Staphylococcus aureus SAUSA300_1180 Phage protein [A0A0H2XH27]

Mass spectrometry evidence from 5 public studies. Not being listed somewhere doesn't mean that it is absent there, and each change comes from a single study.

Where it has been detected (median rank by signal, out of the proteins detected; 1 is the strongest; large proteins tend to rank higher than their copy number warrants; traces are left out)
• cultured cells; #560 of 1300 (4 studies, 150 to 750)

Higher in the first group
• 6 µM L15 (5 h) vs DMSO [Staphylococcus aureus USA300 Lac (JE2) cells]: 1.7-fold (n=4)
• 6 h vs 3 h of growth [cells of Staphylococcus aureus USA300 LAC grown in TSB]: 1.7-fold (n=4)
• 16 h vs 3 h of growth [secreted proteins from Staphylococcus aureus USA300 LAC cultures grown in TSB]: 2.4-fold (n=4)
• cefazolin (16 µg/mL) vs untreated [Staphylococcus aureus USA300 JE2 cultures in BHI broth]: 2.8-fold (n=3)
• growth in milk vs growth on bovine serum [Staphylococcus aureus JE2 (MRSA) cultures grown on agar]: 21-fold (n=5)

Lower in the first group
• growth on bovine serum vs growth on BHI [Staphylococcus aureus JE2 (MRSA) cultures grown on agar]: 170-fold (n=5)
• growth in milk vs growth on BHI [Staphylococcus aureus JE2 (MRSA) cultures grown on agar]: 8.4-fold (n=5)